== CDK6 (Cyclin dependent kinase 6), Chlorocebus sabaeus ==

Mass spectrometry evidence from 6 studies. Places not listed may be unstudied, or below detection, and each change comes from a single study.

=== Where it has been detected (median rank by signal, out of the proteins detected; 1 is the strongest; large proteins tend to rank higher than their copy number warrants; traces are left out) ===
- Vero E6 cells (Chlorocebus sabaeus with Severe acute respiratory syndrome coronavirus 2)	rank 990 of 4300 (5 studies, 250 to 2700)
- COS-7 cells	rank 1700 of 7900 (1 study)
- Vero E6 cells	rank 2100 of 5100 (2 studies, 1600 to 2600)